## Equus caballus PDIA5, protein disulfide-isomerase

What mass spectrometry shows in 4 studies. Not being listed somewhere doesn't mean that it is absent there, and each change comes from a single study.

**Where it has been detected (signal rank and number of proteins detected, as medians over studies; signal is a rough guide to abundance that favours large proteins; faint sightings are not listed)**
myofibroblasts: #480 of 3200 (1 study)
articular cartilage: #830 of 3000 (1 study)
endometrium: #770 of 2000 (1 study)
common digital extensor tendon: #1500 of 3800 (1 study)
superficial digital flexor tendon: #1800 of 4600 (1 study)
deep digital flexor tendon: #1700 of 3900 (1 study)